Kdm1a – Lysine-specific histone demethylase, Rattus norvegicus

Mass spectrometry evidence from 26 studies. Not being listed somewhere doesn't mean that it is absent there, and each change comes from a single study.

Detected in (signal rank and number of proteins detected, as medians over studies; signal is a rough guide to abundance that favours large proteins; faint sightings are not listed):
INS-1E cells | #910 of 10000 (1 study)
heart primordium | #820 of 7200 (1 study)
primitive heart tube | #1000 of 7100 (1 study)
thymus | #1100 of 3800 (1 study)
astrocytes | #1300 of 3700 (1 study)
INS-1 cells | #1600 of 5000 (1 study)
ovary | #1200 of 2400 (1 study)
cultured neuronal cells | #2100 of 6300 (1 study)
Sertoli cells | #1800 of 4400 (1 study)
R28 cells | #1800 of 4200 (1 study)
spermatocytes | #1900 of 4300 (1 study)
RCS cells | #1700 of 3400 (1 study)
neurointermediate lobe of pituitary | #2500 of 7400 (2 studies, 2200 to 2800)
PC12 cells | #1900 of 3700 (2 studies, 1700 to 2000)
glomerulus | #2500 of 6200 (1 study)
bone marrow mesenchymal stromal cells | #2800 of 7300 (1 study)
kidney tubules | #2900 of 5900 (1 study)
cardiomyocytes | #2800 of 5500 (1 study)
heart | #3100 of 6700 (1 study)
lung | #3500 of 7600 (2 studies, 3300 to 3700)
hippocampus | #3800 of 8500 (2 studies, 3000 to 4600)
spermatids | #2800 of 4200 (1 study)
testis | #3200 of 5600 (1 study)
cortical neurons | #3000 of 4700 (1 study)
nucleus accumbens | #3100 of 4600 (1 study)
NR8383 cells | #3700 of 6000 (1 study)

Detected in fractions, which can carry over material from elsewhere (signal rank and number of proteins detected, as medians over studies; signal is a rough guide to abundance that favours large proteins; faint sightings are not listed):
INS-1E cells, nucleus | #400 of 9300 (1 study)
INS-1E cells, membranes | #620 of 9300 (1 study)

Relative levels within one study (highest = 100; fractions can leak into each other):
fractions of INS-1E cells: nucleus 100, membranes 36, whole 23, cytoplasm 7

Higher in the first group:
spontaneously hypertensive vs Wistar Kyoto rats, both 40 weeks old [frontal cortex of 40-week-old rats]: 1.6-fold (n=4)

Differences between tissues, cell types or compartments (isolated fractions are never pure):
cytoplasm vs total lysate [Rattus norvegicus INS-1E cells]: 4.2-fold lower (n=3)
nucleus vs total lysate [Rattus norvegicus INS-1E cells]: 4.1-fold higher (n=3)